Blood plasma metabolites of untreated wild-type rats (positive-ion LC-MS)

EDTA plasma came from wild-type rats before streptozotocin injection, the baseline of an experimental diabetes model; streptozotocin kills pancreatic beta cells and causes high blood glucose. The wider project relates plasma metabolites to tubuloglomerular feedback, the renal loop that links distal tubular salt delivery to glomerular filtration and that is implicated in salt-sensitive hypertension.

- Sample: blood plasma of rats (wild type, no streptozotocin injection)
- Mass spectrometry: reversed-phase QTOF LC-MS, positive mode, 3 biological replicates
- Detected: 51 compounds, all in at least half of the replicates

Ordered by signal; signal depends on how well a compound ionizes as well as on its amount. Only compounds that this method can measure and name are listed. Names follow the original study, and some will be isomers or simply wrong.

| Name | Seen in |
| --- | --- |
| Isoleucine | 3/3 |
| 5-Aminopentanoic acid | 3/3 |
| LPC 16:0 | 3/3 |
| Proline | 3/3 |
| Tryptophan | 3/3 |
| Carnitine | 3/3 |
| Isobutyrylcarnitine (tentative) | 2/3 |
| CAR 3:0 (tentative) | 3/3 |
| Deoxyguanosine | 2/3 |
| Glucose | 3/3 |
| Pipecolic acid | 3/3 |
| alpha-Tocopherol | 3/3 |
| 5-Aminolevulinic acid | 3/3 |
| Thymidine | 3/3 |
| Cholic acid | 3/3 |
| Cytosine | 2/3 |
| trans-4-Hydroxyproline | 3/3 |
| Pyroglutamic acid | 2/3 |
| Glycerophosphocholine | 3/3 |
| N-Methylglutamic acid | 3/3 |
| Arginine | 3/3 |
| Phenylalanine | 3/3 |
| Tyrosine | 3/3 |
| Hydroxylysine | 2/3 |
| Guanine | 3/3 |
| Indole-3-acetic acid | 3/3 |
| Azelaic acid | 2/3 |
| Theobromine | 2/3 |
| Ursodiol | 3/3 |
| 4-Pyridoxic acid | 3/3 |
| Xanthurenic acid | 3/3 |
| Progesterone | 3/3 |
| 3-Methoxytyrosine | 2/3 |
| CAR 8:1 (tentative) | 3/3 |
| Deoxycholic acid | 2/3 |
| Homovanillic acid | 3/3 |
| 1-Methylxanthine | 2/3 |
| 5-Hydroxyindoleacetic acid | 3/3 |
| LPE 18:0 | 3/3 |
| Glutathione disulfide | 2/3 |
| Suberic acid | 2/3 |
| Citrulline | 3/3 |
| Biliverdin | 3/3 |
| Cinnamic acid | 3/3 |
| Lumichrome | 3/3 |
| Protoporphyrin IX | 3/3 |
| GMP | 3/3 |
| CAR 12:1 (tentative) | 2/3 |
| 5'-Methylthioadenosine | 3/3 |
| Spermidine | 3/3 |
| Riboflavin | 2/3 |

Amino acids dominate, with isoleucine far ahead, followed by lysophosphatidylcholine 16:0, carnitine and short-chain acylcarnitines, and nucleosides. Intensities in positive-ion mode reflect ionization efficiency as well as amount, so the ordering should not be read as relative concentration. Some diet- or microbe-derived compounds such as theobromine and indole-3-acetic acid also appear.